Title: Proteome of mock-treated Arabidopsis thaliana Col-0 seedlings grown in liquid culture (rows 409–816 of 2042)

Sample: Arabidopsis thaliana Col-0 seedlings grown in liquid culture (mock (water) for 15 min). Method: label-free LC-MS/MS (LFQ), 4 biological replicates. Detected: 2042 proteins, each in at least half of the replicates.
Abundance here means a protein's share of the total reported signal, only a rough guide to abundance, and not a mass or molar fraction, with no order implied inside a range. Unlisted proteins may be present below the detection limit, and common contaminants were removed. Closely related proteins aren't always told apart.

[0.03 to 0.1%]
ACO1 (Aconitate hydratase 1); ACO4 (1-aminocyclopropane-1-carboxylate oxidase 4); ACP4 (Acyl carrier protein 4, chloroplastic); ACR11 (ACT domain-containing protein ACR11); AER (NADPH-dependent oxidoreductase 2-alkenal reductase); AKR2B (Ankyrin repeat domain-containing protein 2B); AMC4 (Metacaspase-4); APX3 (L-ascorbate peroxidase 3); At1g67280 (Probable lactoylglutathione lyase, chloroplastic); At2g19940 (Probable N-acetyl-gamma-glutamyl-phosphate reductase, chloroplastic); At2g27730 (Uncharacterized protein At2g27730, mitochondrial); At2g33210 (Chaperonin CPN60-like 1, mitochondrial); At3g12260 (NADH dehydrogenase [ubiquinone] 1 alpha subcomplex subunit 6); At3g24170 (Glutathione reductase, cytosolic).
At3g63540 (Thylakoid lumenal 19 kDa protein, chloroplastic); At4g24830 (Argininosuccinate synthase, chloroplastic); At5g28840 (GDP-mannose 3,5-epimerase); At5g47030 (ATP synthase subunit delta', mitochondrial); At5g48480 (Uncharacterized protein At5g48480); At5g52840 (Probable NADH dehydrogenase [ubiquinone] 1 alpha subcomplex subunit 5, mitochondrial); ATJ3 (Chaperone protein dnaJ 3); ATP1 (Probable pterin-4-alpha-carbinolamine dehydratase, chloroplastic); atpF (ATP synthase subunit b, chloroplastic); BCCP1 (Biotin carboxyl carrier protein of acetyl-CoA carboxylase 1, chloroplastic); CAD9 (Probable cinnamyl alcohol dehydrogenase 9); CAS (Calcium sensing receptor, chloroplastic); CHLP (Geranylgeranyl diphosphate reductase, chloroplastic); CLPT1 (ATP-dependent Clp protease ATP-binding subunit CLPT1, chloroplastic).
CLPT2 (ATP-dependent Clp protease ATP-binding subunit CLPT2, chloroplastic); COX5B-1 (Cytochrome c oxidase subunit 5b-1, mitochondrial); COX6B-1 (Cytochrome c oxidase subunit 6b-1); CP31B (RNA-binding protein CP31B, chloroplastic); CRT2 (Calreticulin-2); CSP41A (Chloroplast stem-loop binding protein of 41 kDa a, chloroplastic); CYCLASE1 (Cyclase-like protein 1); DHAR2 (Glutathione S-transferase DHAR2); DHS2 (Phospho-2-dehydro-3-deoxyheptonate aldolase 2, chloroplastic); ELF5A-2 (Eukaryotic translation initiation factor 5A-2); ERD14 (Dehydrin ERD14); FER1 (Ferritin-1, chloroplastic); FFC (Signal recognition particle subunit SRP54, chloroplastic); FKBP16-3 (Peptidyl-prolyl cis-trans isomerase FKBP16-3, chloroplastic).
FLA1 (Fasciclin-like arabinogalactan protein 1); FLA13 (Fasciclin-like arabinogalactan protein 13); FLA2 (Fasciclin-like arabinogalactan protein 2); FLA9 (Fasciclin-like arabinogalactan protein 9); FTSZ2-1 (Cell division protein FtsZ homolog 2-1, chloroplastic); GAPCP1 (Glyceraldehyde-3-phosphate dehydrogenase GAPCP1, chloroplastic); GDH3 (Glycine cleavage system H protein 3, mitochondrial); GER3 (Germin-like protein subfamily 3 member 3); GLB1 (Nitrogen regulatory protein P-II homolog); GLDP1 (Glycine dehydrogenase (decarboxylating) 1, mitochondrial); GLN1-3 (Glutamine synthetase cytosolic isozyme 1-3); GLT1 (Glutamate synthase 1 [NADH], chloroplastic); GPX2 (Probable glutathione peroxidase 2); GRF10 (14-3-3-like protein GF14 epsilon).
GRXC4 (Glutaredoxin-C4); GSH1 (Glutamate--cysteine ligase, chloroplastic); HISN8 (Histidinol dehydrogenase, chloroplastic); HPR (Glycerate dehydrogenase HPR, peroxisomal); HSP70-10 (Heat shock 70 kDa protein 10, mitochondrial); HSP90-6 (Heat shock protein 90-6, mitochondrial); IMDH3 (3-isopropylmalate dehydrogenase 3, chloroplastic); LTP1 (Non-specific lipid-transfer protein 1); MET1 (Protein MET1, chloroplastic); MLP329 (MLP-like protein 329); MLP34 (MLP-like protein 34); MPA1 (Puromycin-sensitive aminopeptidase); MSRB2 (Peptide methionine sulfoxide reductase B2, chloroplastic); NAP1;2 (Nucleosome assembly protein 1;2).
OASC (Cysteine synthase, mitochondrial); OEP161 (Outer envelope pore protein 16-1, chloroplastic); OTC (Ornithine transcarbamylase, chloroplastic); PAD1 (Proteasome subunit alpha type-7-A); PAE1 (Proteasome subunit alpha type-5-A); PAE7 (Pectin acetylesterase 7); PAF1 (Proteasome subunit alpha type-1-A); PAP8 (Probable plastid-lipid-associated protein 8, chloroplastic); PBA1 (Proteasome subunit beta type-6); PBE1 (Proteasome subunit beta type-5-A); PBG1 (Proteasome subunit beta type-4); PCK1 (Phosphoenolpyruvate carboxykinase (ATP) 1); PER21 (Peroxidase 21); PER22 (Peroxidase 22).
PER23 (Peroxidase 23); PER37 (Peroxidase 37); PHB2 (Prohibitin-2, mitochondrial); PLDALPHA1 (Phospholipase D alpha 1); PNSL5 (Photosynthetic NDH subunit of lumenal location 5, chloroplastic); POP2 (Gamma-aminobutyrate transaminase POP2, mitochondrial); PRXQ (Peroxiredoxin Q, chloroplastic); PSAF (Photosystem I reaction center subunit III, chloroplastic); PSBT (Photosystem II 5 kDa protein, chloroplastic); PURA (Adenylosuccinate synthetase, chloroplastic); RAT5/At4g27230/At1g51060/… (Histone H2A.6); RGGB (RGG repeats nuclear RNA binding protein B); RGP2 (UDP-arabinopyranose mutase 2); RH3 (DEAD-box ATP-dependent RNA helicase 3, chloroplastic).
RPL13B (Large ribosomal subunit protein eL13z); RPL15B/RPL15A (Large ribosomal subunit protein eL15y); RPL19A (Large ribosomal subunit protein eL19x); RPL21 (Large ribosomal subunit protein bL21c); RPL30C (Large ribosomal subunit protein eL30x); RPL3A (Large ribosomal subunit protein uL3c); RPL4 (Large ribosomal subunit protein uL4c); RPL6A (Large ribosomal subunit protein eL6z); RPN10 (26S proteasome non-ATPase regulatory subunit 4 homolog); RPN11 (26S proteasome non-ATPase regulatory subunit 14 homolog); RPS15AA (Small ribosomal subunit protein uS8z/uS8w); RPS27A/RPS27B (Small ribosomal subunit protein eS27z); RPS3AA (Small ribosomal subunit protein eS1z); RPS7A (Small ribosomal subunit protein eS7z).
RPS7B (Small ribosomal subunit protein eS7y); RPT3 (26S proteasome regulatory subunit 6B homolog); RPT4B (26S proteasome regulatory subunit S10B homolog B); RPT5A (26S proteasome regulatory subunit 6A homolog A); SBP1 (Selenium-binding protein 1); SDH (Sorbitol dehydrogenase); SOT16 (Cytosolic sulfotransferase 16); SOT18 (Cytosolic sulfotransferase 18); STR1 (Thiosulfate/3-mercaptopyruvate sulfurtransferase 1, mitochondrial); THFS (Formate--tetrahydrofolate ligase); TIF3F1 (Eukaryotic translation initiation factor 3 subunit F); TS1 (Threonine synthase 1, chloroplastic); TSN2 (Ribonuclease TUDOR 2); TUBA3/TUBA5 (Tubulin alpha-3 chain).
TUBB9 (Tubulin beta-9 chain); UBC36 (Ubiquitin-conjugating enzyme E2 36); UCRQ-2/UCRQ-1 (Cytochrome b-c1 complex subunit 8-2, mitochondrial); UGD3 (UDP-glucose 6-dehydrogenase 3); VHA-G1 (V-type proton ATPase subunit G1); XYLA (Xylose isomerase).

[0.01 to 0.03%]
AAC2 (ADP,ATP carrier protein 2, mitochondrial); ABCI6 (ABC transporter I family member 6, chloroplastic); ACCT2 (Acetyl-CoA acetyltransferase 2); ACO2 (Aconitate hydratase 2, mitochondrial); ACP1 (Acyl carrier protein 1, chloroplastic); ACR12 (ACT domain-containing protein ACR12); ADG2 (Glucose-1-phosphate adenylyltransferase large subunit 1, chloroplastic); ADK2 (Adenylate kinase 3); AGAL3 (Alpha-galactosidase 3); AGD9 (Probable ADP-ribosylation factor GTPase-activating protein AGD9); AGT1 (Serine--glyoxylate aminotransferase); AIG2LB (AIG2-like protein B); AIR12 (Auxin-induced in root cultures protein 12); AKR4C8 (Aldo-keto reductase family 4 member C8); ALAAT1 (Alanine aminotransferase 1, mitochondrial); ALDH11A3 (NADP-dependent glyceraldehyde-3-phosphate dehydrogenase); ALDH12A1 (Delta-1-pyrroline-5-carboxylate dehydrogenase 12A1, mitochondrial); ALDH2C4 (Aldehyde dehydrogenase family 2 member C4); AOC2 (Allene oxide cyclase 2, chloroplastic); AOC4 (Allene oxide cyclase 4, chloroplastic); APT1 (Adenine phosphoribosyltransferase 1, chloroplastic); APT3 (Adenine phosphoribosyltransferase 3); ARD2 (Acireductone dioxygenase 2); ARGAH2 (Arginase 2, chloroplastic/mitochondrial); At1g08110 (Lactoylglutathione lyase).
At1g16350 (Inosine-5'-monophosphate dehydrogenase 2); At1g24360 (3-oxoacyl-[acyl-carrier-protein] reductase, chloroplastic); At1g29470 (Probable methyltransferase PMT24); At1g29670 (GDSL esterase/lipase At1g29670); At1g29880 (Glycine--tRNA ligase, mitochondrial 1); At1g60710 (Probable aldo-keto reductase 4); At1g70730 (Probable phosphoglucomutase, cytoplasmic 2); At1g73230 (Nascent polypeptide-associated complex subunit beta); At1g77710 (Ubiquitin-fold modifier 1); At1g78820 (EP1-like glycoprotein 1); At2g21160 (Translocon-associated protein subunit alpha); At2g33220 (NADH dehydrogenase [ubiquinone] 1 alpha subcomplex subunit 13-B); At2g35010 (Thioredoxin O1, mitochondrial); At2g44790 (Uclacyanin-2); At2g44920 (Thylakoid lumenal 15 kDa protein 1, chloroplastic); At3g02730 (Thioredoxin F1, chloroplastic); At3g11710 (Lysine--tRNA ligase, cytoplasmic); At3g12390 (Nascent polypeptide-associated complex subunit alpha-like protein 1); At3g15020 (Malate dehydrogenase 2, mitochondrial); At4g13360 (3-hydroxyisobutyryl-CoA hydrolase-like protein 3, mitochondrial); At4g28440 (Uncharacterized protein At4g28440); At5g08300 (Succinate--CoA ligase [ADP-forming] subunit alpha-1, mitochondrial); At5g12110 (Elongation factor 1-beta 1); At5g13980 (Probable alpha-mannosidase At5g13980); At5g19370 (Rhodanese-like/PpiC domain-containing protein 12, chloroplastic).
At5g27470 (Serine--tRNA ligase, cytoplasmic); At5g35170 (Adenylate kinase 5, chloroplastic); At5g42850 (Thioredoxin-like protein Clot); ATS1 (Glycerol-3-phosphate acyltransferase, chloroplastic); AXS2 (UDP-D-apiose/UDP-D-xylose synthase 2); BCAT3 (Branched-chain-amino-acid aminotransferase 3, chloroplastic); BCAT4 (Methionine aminotransferase BCAT4); BGAL1 (Beta-galactosidase 1); BGLU44 (Beta-glucosidase 44); BTF3 (Basic transcription factor 3); BXL7 (Probable beta-D-xylosidase 7); CAD5 (Cinnamyl alcohol dehydrogenase 5); CAD7 (Cinnamyl alcohol dehydrogenase 7); CAM4/CAM1 (Calmodulin-4); CARA (Carbamoyl phosphate synthase small chain, chloroplastic); CARB (Carbamoyl phosphate synthase arginine-specific large chain, chloroplastic); CATHB3 (Cathepsin B-like protease 3); CBSX2 (CBS domain-containing protein CBSX2, chloroplastic); CCT3 (T-complex protein 1 subunit gamma); CCT5 (T-complex protein 1 subunit epsilon); CCT7 (T-complex protein 1 subunit eta); CHI-B (Basic endochitinase B); CHLM (Magnesium protoporphyrin IX methyltransferase, chloroplastic); CLC2 (Clathrin light chain 2); CLPB3 (Chaperone protein ClpB3, chloroplastic).
CLPP6 (ATP-dependent Clp protease proteolytic subunit 6, chloroplastic); CLPR2 (ATP-dependent Clp protease proteolytic subunit-related protein 2, chloroplastic); CLPR4 (ATP-dependent Clp protease proteolytic subunit-related protein 4, chloroplastic); CML27 (Probable calcium-binding protein CML27); COX5B-2 (Cytochrome c oxidase subunit 5b-2, mitochondrial); CPN10-1 (10 kDa chaperonin 1, chloroplastic); CSD1 (Superoxide dismutase [Cu-Zn] 1); CSY3 (Citrate synthase 3, peroxisomal); CSY4 (Citrate synthase 4, mitochondrial); CYC1-1 (Cytochrome c1 1, heme protein, mitochondrial); CYFBP (Fructose-1,6-bisphosphatase, cytosolic); CYN (Cyanate hydratase); CYOP (Probable cytosolic oligopeptidase A); CYP19-4 (Peptidyl-prolyl cis-trans isomerase CYP19-4); CYP20-1 (Peptidyl-prolyl cis-trans isomerase CYP20-1); CYP38 (Peptidyl-prolyl cis-trans isomerase CYP38, chloroplastic); CYS6 (Cysteine proteinase inhibitor 6); CYTB5-E (Cytochrome b5 isoform E); CYTC-1 (Cytochrome c-1); DAPB1 (4-hydroxy-tetrahydrodipicolinate reductase 1, chloroplastic); DAPF (Diaminopimelate epimerase, chloroplastic); DHAD (Dihydroxy-acid dehydratase, chloroplastic); DHQS (3-dehydroquinate synthase, chloroplastic); DIR20 (Dirigent protein 20); DSK2A (Ubiquitin domain-containing protein DSK2a).
DTC (Mitochondrial dicarboxylate/tricarboxylate transporter DTC); E1-BETA-2 (Pyruvate dehydrogenase E1 component subunit beta-3, chloroplastic); EIF(ISO)4E (Eukaryotic translation initiation factor isoform 4E); EIF2B (Eukaryotic translation initiation factor 2 subunit beta); EMB1144 (Chorismate synthase, chloroplastic); FAB2 (Stearoyl-[acyl-carrier-protein] 9-desaturase 7, chloroplastic); FAHD1 (Oxaloacetate tautomerase FAHD1, mitochondrial); FDC1 (Ferredoxin C 1, chloroplastic); FKBP15-2 (Peptidyl-prolyl cis-trans isomerase FKBP15-2); FKBP62 (Peptidyl-prolyl cis-trans isomerase FKBP62); FLA7 (Fasciclin-like arabinogalactan protein 7); FUM1 (Fumarate hydratase 1, mitochondrial); GAMMACAL1 (Gamma carbonic anhydrase-like 1, mitochondrial); GAPC2 (Glyceraldehyde-3-phosphate dehydrogenase GAPC2, cytosolic); GDH1 (Glutamate dehydrogenase 1); GDI1 (Guanosine nucleotide diphosphate dissociation inhibitor 1); GDI2 (Guanosine nucleotide diphosphate dissociation inhibitor 2); GDPDL3 (Glycerophosphodiester phosphodiesterase GDPDL3); GEP (Probable glutamyl endopeptidase, chloroplastic); GLN1-1 (Glutamine synthetase cytosolic isozyme 1-1); GLO2 (Glycolate oxidase 2); GLY3 (Persulfide dioxygenase ETHE1 homolog, mitochondrial); GLYK (D-glycerate 3-kinase, chloroplastic); GLYR1 (Glyoxylate/succinic semialdehyde reductase 1); GLYR2 (Glyoxylate/succinic semialdehyde reductase 2, chloroplastic).
GPX1 (Phospholipid hydroperoxide glutathione peroxidase 1, chloroplastic); GPX6 (Probable phospholipid hydroperoxide glutathione peroxidase 6, mitochondrial); GRF4 (14-3-3-like protein GF14 phi); GRF7 (14-3-3-like protein GF14 nu); GRF8 (14-3-3-like protein G-BOX factor 14 kappa); GRF9 (14-3-3-like protein GF14 mu); GRXS12 (Monothiol glutaredoxin-S12, chloroplastic); GRXS16 (Bifunctional monothiol glutaredoxin-S16, chloroplastic); GSA1 (Glutamate-1-semialdehyde 2,1-aminomutase 1, chloroplastic); GSH2 (Glutathione synthetase, chloroplastic); GSL-OH (Probable 2-oxoacid dependent dioxygenase); HINT1 (Adenylylsulfatase HINT1); HISN1A (ATP phosphoribosyltransferase 1, chloroplastic); HOP2 (Hsp70-Hsp90 organizing protein 2); HS1 (Stress-response A/B barrel domain-containing protein HS1); HSBP (Heat shock factor-binding protein); HSK (Homoserine kinase); HSP70-3 (Heat shock 70 kDa protein 3); ISPG (4-hydroxy-3-methylbut-2-en-1-yl diphosphate synthase (ferredoxin), chloroplastic); ISPH (4-hydroxy-3-methylbut-2-enyl diphosphate reductase, chloroplastic); JAL10 (Jacalin-related lectin 10); KAS1 (3-oxoacyl-[acyl-carrier-protein] synthase I, chloroplastic); KTI5 (Kunitz trypsin inhibitor 5); LAP2 (Leucine aminopeptidase 2, chloroplastic); LPD2 (Dihydrolipoyl dehydrogenase 2, chloroplastic).
LYSA2 (Diaminopimelate decarboxylase 2, chloroplastic); MAM1 (Methylthioalkylmalate synthase 1, chloroplastic); MORF8 (Multiple organellar RNA editing factor 8, chloroplastic/mitochondrial); MPH1 (Protein MAINTENANCE OF PSII UNDER HIGH LIGHT 1); MSR4 (Peptide methionine sulfoxide reductase A4, chloroplastic); MUR1 (GDP-mannose 4,6 dehydratase 2); NAGK (Acetylglutamate kinase, chloroplastic); NAP1;1 (Nucleosome assembly protein 1;1); NLP3 (Omega-amidase, chloroplastic); NQR (NADPH:quinone oxidoreductase); NRP1 (Nodulin-related protein 1); NRS/ER (Bifunctional dTDP-4-dehydrorhamnose 3,5-epimerase/dTDP-4-dehydrorhamnose reductase); NSP4 (Thiohydroximate-O-sulfate sulfur/sulfate-lyase (nitrile-forming) NSP4); NTF2A (Nuclear transport factor 2A); OEP163 (Outer envelope pore protein 16-3, chloroplastic/mitochondrial); OVA6 (Proline--tRNA ligase, chloroplastic/mitochondrial); PAA2 (Proteasome subunit alpha type-6-B); PAB4 (Polyadenylate-binding protein 4); PAC1 (Proteasome subunit alpha type-4-A); PAG1 (Proteasome subunit alpha type-3); PAP2 (Probable plastid-lipid-associated protein 2, chloroplastic); PAP26 (Bifunctional purple acid phosphatase 26); PATL2 (Patellin-2); PBD2 (Proteasome subunit beta type-2-B); PBF1 (Proteasome subunit beta type-1).
PCNA2 (Proliferating cell nuclear antigen 2); PDH-E1 ALPHA (Pyruvate dehydrogenase E1 component subunit alpha-3, chloroplastic); PDIL2-3 (Protein disulfide-isomerase 2-3); PER30 (Peroxidase 30); PER71 (Peroxidase 71); PETE (Plastocyanin minor isoform, chloroplastic); PFP-BETA1 (Pyrophosphate--fructose 6-phosphate 1-phosphotransferase subunit beta 1); PGD2 (6-phosphogluconate dehydrogenase, decarboxylating 2); PGIC (Glucose-6-phosphate isomerase, cytosolic); PGLP1B/PGLP1A (Phosphoglycolate phosphatase 1B, chloroplastic); PGMP (Phosphoglucomutase, chloroplastic); PHOS32 (Universal stress protein PHOS32); PHS1 (Alpha-glucan phosphorylase 1); PHS2 (Alpha-glucan phosphorylase 2, cytosolic); PIN1 (Peptidyl-prolyl cis-trans isomerase Pin1); PKP1 (Plastidial pyruvate kinase 1, chloroplastic); PKP2 (Plastidial pyruvate kinase 2); PME3 (Pectinesterase/pectinesterase inhibitor 3); PMM (Phosphomannomutase); PPOX1 (Protoporphyrinogen oxidase 1, chloroplastic); PREP1 (Presequence protease 1, chloroplastic/mitochondrial); PSAE2 (Photosystem I reaction center subunit IV B, chloroplastic); PSBR (Photosystem II 10 kDa polypeptide, chloroplastic); PUR5 (Phosphoribosylformylglycinamidine cyclo-ligase, chloroplastic); PYD1 (Dihydropyrimidine dehydrogenase (NADP(+)), chloroplastic).
PYR4 (Dihydroorotase, mitochondrial); PYRB (Aspartate carbamoyltransferase, chloroplastic); PYRE-F (Uridine 5'-monophosphate synthase); QCR7-1 (Cytochrome b-c1 complex subunit 7-1, mitochondrial); RABD2C/RABD2B (Ras-related protein RABD2c); RACK1B (Small ribosomal subunit protein RACK1y); RAD23D (Ubiquitin receptor RAD23d); RAF1.1 (Rubisco accumulation factor 1.1, chloroplastic); RANBP1A (Ran-binding protein 1 homolog a); RBG2 (Glycine-rich RNA-binding protein 2, mitochondrial); RD21C (Probable cysteine protease RD21C); RH56/RH15 (DEAD-box ATP-dependent RNA helicase 56); RPL10A (Large ribosomal subunit protein uL16z); RPL14B (Large ribosomal subunit protein eL14y); RPL15 (Large ribosomal subunit protein uL15c); rpl16 (Large ribosomal subunit protein uL16c); RPL17A/RPL17B (Large ribosomal subunit protein uL22z); RPL18AB (Large ribosomal subunit protein eL20y); RPL22B (Large ribosomal subunit protein eL22z); RPL26A (Large ribosomal subunit protein uL24z); RPL5 (Large ribosomal subunit protein uL5c); RPL7C (Large ribosomal subunit protein uL30x); RPP1B (Large ribosomal subunit protein P1z); RPS10 (Small ribosomal subunit protein uS10c); RPS10C (Small ribosomal subunit protein eS10x).
RPS12C (Small ribosomal subunit protein eS12y); RPS16C (Small ribosomal subunit protein uS9x); RPS17 (Small ribosomal subunit protein uS17c); RPS20B (Small ribosomal subunit protein uS10y); RPS25B (Small ribosomal subunit protein eS25y); RPS28A (Small ribosomal subunit protein eS28z/eS28y); RPS4A/RPS4B (Small ribosomal subunit protein eS4z); RPS5B (Small ribosomal subunit protein uS7y); RPS9B (Small ribosomal subunit protein uS4z); SAR1B (Small COPII coat GTPase SAR1B); SBT1.4 (Subtilisin-like protease SBT1.4); SBT1.7 (Subtilisin-like protease SBT1.7); SBT1.8 (Subtilisin-like protease SBT1.8); SCPL46 (Serine carboxypeptidase-like 46); SHM3 (Serine hydroxymethyltransferase 3, chloroplastic); SKP1A (SKP1-like protein 1A); SKU5 (Monocopper oxidase-like protein SKU5); SPDSYN1 (Spermidine synthase 1); SPR1 (Protein SPIRAL1); SSL12 (Protein STRICTOSIDINE SYNTHASE-LIKE 12); SSU2 (3-isopropylmalate dehydratase small subunit 2); SSU3 (3-isopropylmalate dehydratase small subunit 3); STR16 (Thiosulfate sulfurtransferase 16, chloroplastic); STR4 (Rhodanese-like domain-containing protein 4, chloroplastic); SUR1 (S-alkyl-thiohydroximate lyase SUR1).
SVR3 (Putative elongation factor TypA-like SVR3, chloroplastic); THF1 (Protein THYLAKOID FORMATION 1, chloroplastic); TIC110 (Protein TIC110, chloroplastic); TIF3B1 (Eukaryotic translation initiation factor 3 subunit B); TIF3D1 (Eukaryotic translation initiation factor 3 subunit D); TL17 (Thylakoid lumenal 17.4 kDa protein, chloroplastic); TL29 (Thylakoid lumenal 29 kDa protein, chloroplastic); TOC75-3 (Protein TOC75-3, chloroplastic); TOM40-1 (Mitochondrial import receptor subunit TOM40-1); TPP2 (Tripeptidyl-peptidase 2); TRX5 (Thioredoxin H5); TSA1 (Tryptophan synthase alpha chain, chloroplastic); TSB1 (Tryptophan synthase beta chain 1, chloroplastic); TSN1 (Ribonuclease TUDOR 1); TUBB7 (Tubulin beta-7 chain); UBC10/UBC9/UBC8/… (Ubiquitin-conjugating enzyme E2 10); UEV1D (Ubiquitin-conjugating enzyme E2 variant 1D); UGE1 (Bifunctional UDP-glucose 4-epimerase and UDP-xylose 4-epimerase 1); UGP1 (UTP--glucose-1-phosphate uridylyltransferase 1); UP3 (Stress-response A/B barrel domain-containing protein UP3); UPP (Uracil phosphoribosyltransferase, chloroplastic); UXS3 (UDP-glucuronic acid decarboxylase 3); VHA-C (V-type proton ATPase subunit C); VIPP1 (Membrane-associated protein VIPP1, chloroplastic); WIN1 (Acetylornithine aminotransferase, chloroplastic/mitochondrial).
XTH24 (Xyloglucan endotransglucosylase/hydrolase protein 24).